**Targeted organic acids, sugar phosphates and nucleotides in plasma from healthy human adults (HILIC negative mode)**

Plasma from healthy adults, enrolled as age- and sex-matched controls in a rheumatoid arthritis cohort, was extracted with cold methanol. A targeted triple-quadrupole method after hydrophilic-interaction chromatography in negative ion mode measured organic acids, sugars and sugar phosphates, nucleotides, bile acids and some fatty acids and eicosanoids.

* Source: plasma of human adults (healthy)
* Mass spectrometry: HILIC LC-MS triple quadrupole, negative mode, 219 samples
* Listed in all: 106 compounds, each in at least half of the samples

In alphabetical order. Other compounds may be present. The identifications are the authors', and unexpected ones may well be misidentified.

| compound | found in |
| --- | --- |
| 12-HETE | 217/219 |
| 13-HODE | 219/219 |
| 2-Aminoadipic acid | 219/219 |
| 2-Hydroxyglutaric acid | 219/219 |
| 2-Hydroxyisocaproic acid | 219/219 |
| 2-Hydroxyisovaleric acid | 219/219 |
| 2-Oxoglutaric acid | 219/219 |
| 2-Phosphoglyceric acid or 3-Phosphoglyceric acid | 216/219 |
| 3',5'-Cyclic GMP | 197/219 |
| 3-Hydroxybutyric acid | 219/219 |
| 3-Methyl-2-oxobutyric acid | 219/219 |
| 3-Methyl-2-oxovaleric acid | 219/219 |
| 3-Nitrotyrosine | 219/219 |
| 4-Hydroxyphenylpyruvic acid | 219/219 |
| 4-Methyl-2-oxopentanoic acid | 203/219 |
| 4-Pyridoxic acid | 219/219 |
| 5-Methyltetrahydrofolic acid | 135/219 |
| Acetoacetic acid | 219/219 |
| Adenine | 217/219 |
| Adipic acid | 219/219 |
| ADP | 198/219 |
| Allantoin | 219/219 |
| AMP | 219/219 |
| Arachidonic acid | 219/219 |
| Argininosuccinic acid | 219/219 |
| ATP | 203/219 |
| Azelaic acid | 219/219 |
| Benzoic acid | 219/219 |
| Biotin | 219/219 |
| cis-Aconitic acid | 219/219 |
| Citraconic acid | 219/219 |
| Citric acid | 219/219 |
| Citrulline | 219/219 |
| CMP | 159/219 |
| Cystathionine | 219/219 |
| dCMP | 171/219 |
| Dihydroxyacetone phosphate | 218/219 |
| Dopamine | 135/219 |
| dTMP | 207/219 |
| Folic acid | 128/219 |
| Fructose | 219/219 |
| Fructose 1,6-bisphosphate or Fructose 2,6-bisphosphate | 219/219 |
| Fructose 6-phosphate or Fructose 1-phosphate | 203/219 |
| Fumaric acid | 219/219 |
| GABA | 219/219 |
| GDP | 191/219 |
| Glucose 1,6-bisphosphate | 213/219 |
| Glucose 1-phosphate | 219/219 |
| Glucose 6-phosphate | 203/219 |
| Glucuronic acid | 219/219 |
| Glutaric acid | 219/219 |
| Glutathione | 126/219 |
| Glyceraldehyde | 219/219 |
| Glyceraldehyde 3-phosphate | 219/219 |
| Glyceric acid | 219/219 |
| Glycerol 3-phosphate | 219/219 |
| Glycochenodeoxycholic acid | 219/219 |
| Glycocholic acid | 219/219 |
| Guanidoacetic acid | 219/219 |
| Heptadecanoic acid | 219/219 |
| Hexose | 219/219 |
| Hippuric acid | 219/219 |
| Homogentisic acid | 219/219 |
| Homovanillic acid | 219/219 |
| Hypoxanthine | 219/219 |
| IMP | 202/219 |
| Indoxyl sulfate | 219/219 |
| Isobutyric acid | 219/219 |
| Isocitric acid | 219/219 |
| Kynurenic acid | 219/219 |
| Lactic acid | 219/219 |
| Lactose | 219/219 |
| Linoleic acid | 219/219 |
| Linolenic acid | 219/219 |
| Maleic acid | 219/219 |
| Malic acid | 219/219 |
| Malondialdehyde | 219/219 |
| Malonic acid | 219/219 |
| Methylmalonic acid | 219/219 |
| Methylsuccinic acid | 219/219 |
| Mevalonic acid | 219/219 |
| myo-Inositol | 219/219 |
| Myristic acid | 219/219 |
| N-Acetylglycine | 219/219 |
| N-Acetylneuraminic acid | 219/219 |
| N6-(1,2-Dicarboxyethyl)-AMP | 219/219 |
| NAD+ | 156/219 |
| Orotic acid | 219/219 |
| Orotidine 5'-phosphate | 203/219 |
| Oxaloacetic acid | 219/219 |
| Pantothenic acid | 219/219 |
| Phenylpyruvic acid | 219/219 |
| Phosphoenolpyruvic acid | 219/219 |
| Prostaglandin E2 | 198/219 |
| Pyruvic acid | 219/219 |
| Ribose 5-phosphate | 219/219 |
| S-Adenosylhomocysteine | 219/219 |
| Shikimic acid | 219/219 |
| Succinic acid | 219/219 |
| Sucrose | 219/219 |
| Taurocholic acid | 219/219 |
| UDP | 200/219 |
| Uracil | 219/219 |
| Uric acid | 219/219 |
| Xanthine | 219/219 |
| Xanthosine | 219/219 |

The panel spans glycolysis and the citric acid cycle, ketone bodies, branched-chain keto acids, purine breakdown products such as hypoxanthine, xanthine and uric acid, and inflammatory lipid mediators such as prostaglandin E2 and 12-HETE. Intracellular species such as ATP, NAD+ and hexose phosphates are normally scarce in plasma, so their signals may partly reflect release from blood cells during handling. Sucrose, lactose, benzoic acid and hippuric acid largely reflect diet or gut microbes.